Tmem266 (Transmembrane protein 266) in Mus musculus

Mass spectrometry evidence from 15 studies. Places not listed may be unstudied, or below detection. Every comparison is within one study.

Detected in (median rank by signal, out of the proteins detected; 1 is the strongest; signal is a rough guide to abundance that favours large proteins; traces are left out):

cerebellum  no. 1900 of 5700 (6 studies, 1700 to 2900)
cortex  no. 2600 of 6700 (1 study)
hippocampus  no. 3400 of 7000 (2 studies, 3100 to 3600)
brain  no. 4500 of 7600 (3 studies, 3800 to 5100)
primary neurons  no. 5100 of 9200 (1 study)
retina  no. 5200 of 7700 (1 study)
liver  no. 7400 of 11000 (1 study)

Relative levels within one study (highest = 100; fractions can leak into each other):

cerebellum 100, hippocampus 53, cerebral cortex 36

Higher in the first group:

4 weeks vs 1 week of age [brain of C57BL/6J mice]: 3.7x (n=9)

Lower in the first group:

NMDA-induced chemical LTD vs untreated [primary cortical neurons cultured from E16.5 C57BL/6 mouse embryos]: 2.5x (n=4)

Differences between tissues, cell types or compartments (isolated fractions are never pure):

kidney vs brain [Mus musculus]: 3.7x lower (n=2)
liver vs brain [Mus musculus]: 2.6x lower (n=2)